Aedes aegypti Iron-sulfur clusters transporter ABCB7, mitochondrial (5568289)

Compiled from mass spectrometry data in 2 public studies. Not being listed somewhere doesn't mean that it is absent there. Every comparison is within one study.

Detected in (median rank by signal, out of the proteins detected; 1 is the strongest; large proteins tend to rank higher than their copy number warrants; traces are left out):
testis (Aedes aegypti with Wolbachia pipientis)	#1000 of 2400 (1 study)
midgut	#1500 of 2900 (1 study)

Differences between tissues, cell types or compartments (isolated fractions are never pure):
Aedes aegypti | early embryo vs testis | quantified only in testis (n=3)